# Hspa12a – Heat shock 70 kDa protein 12A in Mus musculus [Q8K0U4]

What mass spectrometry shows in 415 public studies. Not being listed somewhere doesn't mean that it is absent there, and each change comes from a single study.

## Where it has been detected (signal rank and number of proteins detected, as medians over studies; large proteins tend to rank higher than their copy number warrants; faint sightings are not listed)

  peripheral nerve | no. 31 of 2900 (1 study)
  glomeruli | no. 83 of 9700 (1 study)
  midbrain | no. 120 of 5100 (1 study)
  sciatic nerve | no. 160 of 5500 (6 studies, 26 to 260)
  prefrontal cortex | no. 160 of 5600 (4 studies, 120 to 320)
  thalamus | no. 160 of 5200 (2 studies, 140 to 170)
  ventral tegmental area | no. 140 of 3200 (1 study)
  hippocampus | no. 170 of 4100 (47 studies, middle half 150 to 260)
  cerebral cortex | no. 200 of 4400 (16 studies, middle half 170 to 400)
  corpus callosum | no. 230 of 5100 (2 studies, 180 to 280)
  mesangial cells | no. 200 of 3500 (1 study)
  spinal cord | no. 190 of 3300 (6 studies, 170 to 390)
  brain | no. 230 of 4400 (46 studies, middle half 180 to 320)
  hippocampal graft (Homo sapiens with Mus musculus) | no. 310 of 7600 (1 study)
  dorsal root ganglion | no. 320 of 7900 (3 studies, 140 to 400)
  kidney glomerulus | no. 350 of 8800 (1 study)
  striatum | no. 260 of 4700 (11 studies, middle half 220 to 320)
  brainstem | no. 330 of 5000 (2 studies, 270 to 380)
  hypothalamus | no. 290 of 3900 (9 studies, middle half 250 to 370)
  hippocampal neurons | no. 410 of 7300 (2 studies, 320 to 500)
  ventral mesencephalon | no. 190 of 1500 (1 study)
  nucleus accumbens | no. 210 of 1700 (4 studies, 160 to 260)
  forebrain | no. 350 of 4700 (2 studies, 220 to 480)
  neural retina | no. 420 of 6200 (2 studies, 310 to 520)
  glomerulus | no. 350 of 4200 (5 studies, 240 to 760)
  caudate putamen | no. 210 of 1500 (1 study)
  mixed forebrain culture | no. 320 of 3300 (1 study)
  liver sinusoidal endothelial cells | no. 450 of 6500 (1 study)
  medial forebrain bundle | no. 220 of 1500 (1 study)
  motor cortex | no. 260 of 2100 (1 study)
  hippocampal CA pyramidal cell layer | no. 360 of 3800 (1 study)
  medial prefrontal cortex | no. 300 of 2400 (1 study)
  cultured hippocampal neurons | no. 400 of 4400 (1 study)
  liver endothelial cells | no. 420 of 4100 (1 study)
  cortex | no. 340 of 2500 (5 studies, 140 to 520)
  frontal cortex | no. 440 of 4200 (3 studies, 320 to 560)
  hippocampal slice culture | no. 280 of 1800 (1 study)
  dentate gyrus | no. 440 of 3800 (2 studies, 410 to 470)
  dentate gyrus granule cell layer | no. 440 of 3700 (1 study)
  forebrain excitatory neurons | no. 530 of 4700 (1 study)
  subcutaneous adipose tissue | no. 660 of 6200 (2 studies, 500 to 820)
  epididymal white adipose tissue | no. 580 of 4600 (4 studies, 230 to 630)
  olfactory bulb | no. 530 of 3600 (3 studies, 390 to 550)
  circle of Willis | no. 560 of 4000 (1 study)
  Purkinje cells | no. 500 of 2600 (1 study)
  cortico-hippocampal neurons | no. 610 of 3800 (1 study)
  cerebellum | no. 600 of 3500 (12 studies, middle half 450 to 800)
  visceral adipose tissue | no. 880 of 6300 (2 studies, 510 to 1300)
  glomerular endothelial cells | no. 740 of 4000 (1 study)
  gonadal adipose tissue | no. 960 of 6400 (1 study)
  subcutaneous white adipose tissue | no. 930 of 5900 (2 studies, 900 to 950)
  MIN6 cells | no. 940 of 5600 (2 studies, 740 to 1100)
  gonadal white adipocytes | no. 1100 of 7600 (1 study)
  retina | no. 710 of 3100 (15 studies, middle half 310 to 820)
  nucleus pulposus | no. 850 of 4300 (1 study)
  primary neurons | no. 1000 of 5000 (2 studies, 560 to 1400)
  embryo head | no. 1200 of 7400 (1 study)
  alveolar macrophages | no. 1000 of 4000 (1 study)
  cortical neurons | no. 1200 of 5200 (8 studies, middle half 790 to 2100)
  superior mesenteric artery | no. 800 of 2400 (1 study)
  peritoneal macrophages | no. 1400 of 6800 (1 study)
  orthotopic ovarian tumor | no. 530 of 930 (1 study)
  kidney tubules | no. 1300 of 6100 (2 studies, 1200 to 1500)
  cortical neurons (Mus musculus with West Nile virus) | no. 1300 of 4800 (1 study)
  kidney | no. 1300 of 5200 (24 studies, middle half 1100 to 1800)
  muscle stem cells | no. 1500 of 5900 (2 studies, 870 to 2100)
  adipose tissue | no. 1600 of 6500 (1 study)
  middle cerebral artery | no. 660 of 1100 (1 study)
  pancreatic islets | no. 1800 of 7200 (4 studies, 1200 to 2500)
  embryonic cerebral cortex | no. 1700 of 6200 (2 studies, 1500 to 1800)
  heart left ventricle | no. 1500 of 4600 (4 studies, 1000 to 2900)
  small mesenteric artery | no. 730 of 1100 (1 study)
  C2C12 cells | no. 1700 of 6100 (2 studies, 520 to 3000)
  cardiomyocytes | no. 1700 of 5500 (1 study)
  tendon | no. 1200 of 3000 (2 studies, 1000 to 1400)
  lung fibroblasts | no. 1900 of 7100 (1 study)
  thoracic aorta | no. 2100 of 7900 (1 study)
  right atrium | no. 1800 of 5500 (2 studies, 1500 to 2100)
  brown adipose tissue | no. 1700 of 4600 (9 studies, middle half 1200 to 1800)
  fibroblasts | no. 2200 of 7900 (1 study)
  cerebrospinal fluid | no. 1300 of 2800 (1 study)
  podocytes | no. 1900 of 5500 (2 studies, 79 to 3600)
  cortical astrocytes | no. 2000 of 6500 (1 study)
  muscle | no. 1500 of 3500 (1 study)
  diaphragm | no. 2000 of 6100 (1 study)
  left atrium | no. 1900 of 5300 (2 studies, 1700 to 2100)
  cerebral microvessels | no. 1300 of 2300 (1 study)
  TtT/GF cells | no. 1200 of 2000 (1 study)
  neocortex | no. 2000 of 5100 (1 study)
  brain endothelial cells | no. 2000 of 4900 (4 studies, 880 to 2500)
  right ventricle | no. 2000 of 4900 (3 studies, 1400 to 2300)
  NSC-34 cells | no. 2300 of 6300 (1 study)
  aorta | no. 2000 of 4400 (3 studies, 1500 to 2500)
  lung | no. 2300 of 6000 (14 studies, middle half 2000 to 2500)
  colon epithelial cells | no. 2600 of 7300 (2 studies, 1600 to 3500)
  round spermatids | no. 2200 of 5200 (1 study)
  kidney (Mus musculus with Mouse kidney parvovirus) | no. 1400 of 2100 (1 study)
  ovary | no. 2600 of 6900 (2 studies, 2100 to 3000)
  peritoneal exudate cells | no. 2100 of 4700 (1 study)
  testis | no. 2300 of 5500 (8 studies, middle half 2100 to 2600)
  inhibitory forebrain neurons | no. 1900 of 3800 (1 study)
  left ventricle | no. 2300 of 4900 (4 studies, 1400 to 3300)
  soleus muscle | no. 2200 of 4500 (4 studies, 1600 to 2700)
  aortic root | no. 1600 of 2400 (1 study)
  peritoneal mast cells | no. 2300 of 4700 (1 study)
  skin fibroblasts | no. 2400 of 5400 (1 study)
  large intestine | no. 2800 of 7300 (1 study)
  liver-recruited macrophages | no. 2400 of 4600 (1 study)
  stomach | no. 3100 of 7700 (3 studies, 2600 to 4800)
  quadriceps muscle | no. 2500 of 4700 (2 studies, 1800 to 3100)
  colon | no. 3400 of 8800 (3 studies, 3200 to 5000)
  astrocytes | no. 3000 of 6800 (2 studies, 2500 to 3500)
  cecum | no. 2400 of 4200 (1 study)
  spleen | no. 3300 of 8100 (7 studies, 1600 to 5200)
  Neuro-2a cells | no. 3100 of 7200 (2 studies, 2400 to 3900)
  full-grown oocytes | no. 2400 of 4200 (1 study)
  MH22a cells | no. 3000 of 6300 (1 study)
  ileum | no. 3000 of 6100 (1 study)
  heart | no. 2600 of 4800 (15 studies, middle half 2100 to 3000)
  jejunum | no. 3400 of 7600 (2 studies, 3100 to 3600)
  mini-oocytes | no. 3000 of 6000 (1 study)
  skeletal muscle | no. 2500 of 4200 (6 studies, 1400 to 3900)
  small intestine | no. 3000 of 6000 (2 studies, 3000 to 3100)
  spermatogonia | no. 3400 of 7300 (1 study)
  muscle-tendon junction | no. 2300 of 3400 (1 study)
  primary myoblasts | no. 3200 of 6000 (1 study)
  gastrocnemius muscle | no. 2800 of 4700 (2 studies, 2500 to 3100)
  neuroblastoma tumor | no. 3800 of 8200 (2 studies, 3100 to 4400)
  liver | no. 3300 of 6200 (18 studies, middle half 2900 to 3900)
  proximal colon | no. 3300 of 5900 (1 study)
  distal colon | no. 3400 of 6000 (1 study)
  intestine | no. 4000 of 8000 (1 study)
  microglia | no. 3900 of 7000 (3 studies, 3100 to 4800)
  pericytes | no. 3300 of 5000 (1 study)
  colon epithelium (Mus musculus with Citrobacter rodentium) | no. 4000 of 6300 (1 study)
  pancreas | no. 4800 of 7400 (2 studies, 4600 to 5000)
  neural progenitor cells | no. 4400 of 6300 (1 study)
  mammary xenograft tumor (Homo sapiens with Mus musculus) | no. 5600 of 8100 (1 study)

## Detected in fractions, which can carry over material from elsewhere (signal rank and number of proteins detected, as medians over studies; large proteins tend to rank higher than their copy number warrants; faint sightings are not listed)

  spinal cord, insoluble fraction | no. 98 of 3800 (1 study)
  brain, synaptic vesicles | no. 120 of 3100 (1 study)
  hippocampus, cytosol | no. 210 of 7800 (1 study)
  hippocampus, FACS-sorted mossy fiber synaptosomes | no. 140 of 2400 (1 study)
  brain and spinal cord, myelin | no. 220 of 4400 (1 study)
  cerebral cortex, synaptoneurosomes | no. 250 of 5500 (2 studies, 210 to 280)
  cerebral cortex, cytosol | no. 300 of 8200 (1 study)
  forebrain, integral membranes | no. 160 of 1900 (1 study)
  cerebral cortex, synaptosomes | no. 290 of 6400 (2 studies, 250 to 340)
  brain, myelin | no. 140 of 1300 (2 studies, 76 to 200)
  brain, membranes | no. 240 of 3900 (3 studies, 240 to 330)
  striatum, synaptosomes | no. 260 of 4300 (2 studies, 200 to 320)
  hippocampus, synaptic membranes | no. 220 of 2900 (1 study)
  sciatic nerve, myelin | no. 130 of 1000 (1 study)
  hippocampus, soluble fraction | no. 160 of 1500 (1 study)
  hippocampus, plaque penumbra 1 | no. 91 of 360 (1 study)
  brain, synaptoneurosomes | no. 330 of 4300 (1 study)
  striatum synaptosomes, synaptosomes | no. 260 of 2500 (1 study)
  hippocampus, plaque penumbra 2 | no. 110 of 440 (1 study)
  hippocampus, autophagic vesicles | no. 230 of 1800 (1 study)
  hippocampus, P2 membrane fraction | no. 300 of 2900 (1 study)
  prefrontal cortex, synaptic membranes | no. 320 of 3100 (1 study)
  cortical neuron neurites, neurites | no. 400 of 4500 (1 study)
  hippocampus, synaptosomes | no. 380 of 3900 (6 studies, 200 to 710)
  brain, synaptosomes | no. 290 of 1800 (1 study)
  cerebral cortex, synaptic fraction | no. 290 of 1700 (1 study)
  cerebellum, synaptic membranes | no. 400 of 3000 (1 study)
  striatum, crude synaptosomes | no. 220 of 830 (1 study)
  synaptosomes | no. 380 of 2300 (2 studies, 370 to 400)
  cortical neuron soma, soma | no. 620 of 5800 (1 study)
  cortical neurons, membranes | no. 370 of 1900 (1 study)
  striatum, synaptic membranes | no. 440 of 2700 (2 studies, 320 to 550)
  inferior colliculus, synaptosome-enriched P2 fraction | no. 580 of 4700 (1 study)
  retina, membranes | no. 450 of 2600 (2 studies, 200 to 700)
  brain, extracellular vesicles | no. 420 of 2100 (3 studies, 98 to 810)
  brain, mitochondria | no. 470 of 2400 (3 studies, 410 to 540)
  frontal cortex, synaptosomes | no. 640 of 3000 (1 study)
  tail tendon, soluble fraction | no. 660 of 2500 (1 study)
  gonadal white adipocytes, culture medium | no. 1700 of 6900 (1 study)
  brain microvessels, microvascular fragments | no. 2000 of 9100 (1 study)
  heart left ventricle, soluble fraction | no. 1600 of 5500 (1 study)

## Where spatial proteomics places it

  actin-binding proteins | cortical neurons, primary neurons

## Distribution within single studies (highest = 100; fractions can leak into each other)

  podocytes 100, mesangial cells 42, glomerular endothelial cells 10
  telencephalon 100, cerebellum 82, kidney 44, spleen 41, down to heart 19
  brain 100, kidney 26, liver 20
  hippocampus 100, cerebral cortex 77, cerebellum 49
  brain 100, kidney 19, liver 14
  brain 100, gonadal adipose tissue 21, subcutaneous white adipose tissue 20, kidney 8, down to bone marrow 1
  sciatic nerve 100, dorsal spinal cord 56, dorsal root ganglion 48, paw skin 25
  tectum 100, hippocampus 96, striatum 90, frontal cortex 78, down to olfactory bulb 44

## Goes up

  brain of C57BL/6J mice; 4 weeks vs 1 week of age: 2.5x (n=9)
  interscapular brown adipose tissue of mice; high-fat diet vs normal chow diet: 2x (n=4)
  brown adipose tissue of adult male C57BL/6J mice; diet-induced obesity (high-fat diet) vs normal chow control: 1.6x (n=6)
  C2C12 mouse myotubes; sorafenib vs DMSO: 2.2x (n=3)
  EpCAM+ colonic epithelial cells sorted from distal colon of C57BL/6 mice; wild-type C. rodentium-attached cells (6 dpi) vs uninfected: 1.6x (n=3)
  EpCAM+ colonic epithelial cells sorted from distal colon of C57BL/6 mice; C. rodentium-attached vs non-attached cells, wild-type infection at 6 dpi: 1.7x (n=3)
  EpCAM+ colonic epithelial cells sorted from distal colon of C57BL/6 mice; C. rodentium-attached vs non-attached cells, CRM12 infection at 6 dpi: 1.3x (n=3)
  mouse embryonic fibroblasts and early iPSC colonies during reprogramming with Yamanaka factors; day 3 vs day 0 of reprogramming, CYLD-deficient: 1.6x (n=3)
  mouse embryonic stem cell-derived gastruloids; 120 h vs 0 h: quantified only in 120 h (n=3)
  inguinal white adipose tissue of adult male C57BL/6J mice; high-fat diet-induced obesity vs chow-fed control: 2x (n=5)
  quiescent primary lung fibroblasts from mice, grown to confluence in culture; 450 mOsm/l medium vs 350 mOsm/l control, both at 37 °C: 1.3x (n=2)
  CD11b-positive microglia isolated from cerebrum of mice; APP NL-G-F knock-in vs wild type, 12 months old: 2.3x (n=3)
  neocortex lysate of CD-1 mice; E15.5 vs E14: 3.4x (n=3)
  back skin of mice; old vs young: 1.5x (n=4)
  spleen of C57BL/6J mice; 4 weeks vs 1 week of age: 2.1x (n=10)
  subcutaneous white adipose tissue of adult male C57BL/6 mice; high-fat diet vs control diet: 1.8x (n=6)
  subcutaneous white adipose tissue of adult male C57BL/6 mice; high-fat diet in low responders vs control diet: 1.8x (n=5)
  superior mesenteric artery of 14-week-old mice; smooth muscle-specific LRP1 knockout vs wild type: 1.9x (n=4)

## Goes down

  laser-microdissected brain tissue regions of mice; amyloid plaques of APPPS1-21 mice vs regions of non-transgenic littermates: 1.9x (n=6)
  mouse CCE embryonic stem cells; Lsd1 knockout vs wild type: 1.3x (n=4)
  epididymal visceral white adipose tissue of mice; 8 weeks high-fat diet vs 8 weeks regular chow: 13x (n=5)
  epididymal visceral white adipose tissue of mice; 4 weeks high-fat diet then 4 weeks chow vs 8 weeks regular chow: 13x (n=5)
  medium conditioned for 24 h by gonadal white adipose tissue adipocytes from high-fat-diet-fed mice; medium from Atg7 knockout adipocytes vs medium from wild type adipocytes, both on high-fat diet: 3.6x (n=4)
  livers of adult female mice after 24 h fasting; hepatocyte Tsc1 knockout with RagA GTP vs wild type: 1.6x (n=4)
  liver of adult male CD2F1 mice; C26 tumour-bearing cachexia vs PBS control, both vehicle-treated: 1.6x (n=4)
  pancreatic islets of female mice; beta-cell Vps41 knockout vs floxed control: 2.2x (n=3)

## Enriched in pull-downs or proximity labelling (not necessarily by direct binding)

  streptavidin pull-downs from medial forebrain bundle of adult mice with APEX2 expressed in dopaminergic neurons; APEX2 labeling vs APEX2-negative control: 3x (n=4)
  streptavidin pull-downs from striatum of adult mice with APEX2 expressed in dopaminergic neurons; APEX2 labeling vs APEX2-negative control: 15x (n=4)
  streptavidin pull-downs from ventral midbrain of adult mice with APEX2 expressed in dopaminergic neurons; APEX2 labeling vs APEX2-negative control: 9.5x (n=4)

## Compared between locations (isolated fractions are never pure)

  Mus musculus; isolated brain endothelial cells vs full brain tissue: 8x lower (n=4)
  Mus musculus synaptic membranes; cerebellum vs hippocampus, males: 1.7x lower (n=4)
  Mus musculus; cerebellum vs frontal cortex: 1.7x lower (n=8)
  Mus musculus; kidney vs brain: 4x lower (n=2)
  Mus musculus; kidney vs brain: 5.5x lower (n=2)
  Mus musculus nuclear extract; kidney vs liver, ZT4: 6.3x higher (n=3)
  Mus musculus nuclear extract; kidney vs liver, ZT7: 6.1x higher (n=3)
  Mus musculus nuclear extract; kidney vs liver, ZT10: 7.9x higher (n=3)
  Mus musculus; liver vs kidney: 2x lower (n=4)
  Mus musculus; liver vs brain: 5.1x lower (n=2)
  Mus musculus; liver vs brain: 7.1x lower (n=2)
  Mus musculus nuclear extract; lung vs liver, ZT7: 5x higher (n=3)
  Mus musculus nuclear extract; lung vs liver, ZT10: 6.1x higher (n=3)
  Mus musculus; mesangial cells vs endothelial cells: 4.4x higher (n=5)
  Mus musculus; podocytes vs endothelial cells: 9.9x higher (n=5)
  soleus muscle of mice, dissected into parts; tendon vs central muscle: 3.2x higher (n=4)
  soleus muscle of mice, dissected into parts; tendon vs muscle-tendon junction: 2.7x higher (n=4)

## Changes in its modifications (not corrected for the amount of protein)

  S20 phosphorylation (Q8K0U4): cultured hippocampal neurons from mouse embryos (DIV21); high KCl (56 mM, 5 min) vs low KCl (5.6 mM, 5 min): 2.2x lower (n=4)
  S24 phosphorylation (Q8K0U4): cultured hippocampal neurons from mouse embryos (DIV21); high KCl (56 mM, 5 min) vs low KCl (5.6 mM, 5 min): 1.6x lower (n=4)